## Tc00.1047053509551.30, Mitochondrial phosphate transporter, putative in Trypanosoma cruzi

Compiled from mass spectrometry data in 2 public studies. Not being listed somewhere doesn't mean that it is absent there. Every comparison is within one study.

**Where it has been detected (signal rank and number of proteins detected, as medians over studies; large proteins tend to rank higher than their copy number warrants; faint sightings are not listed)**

* amastigotes; no. 160 of 4700 (1 study)
* epimastigotes; no. 260 of 7500 (1 study)
* trypomastigotes; no. 220 of 3400 (1 study)
* cultured cells; no. 320 of 1900 (1 study)
* cultured cells; no. 400 of 1900 (1 study)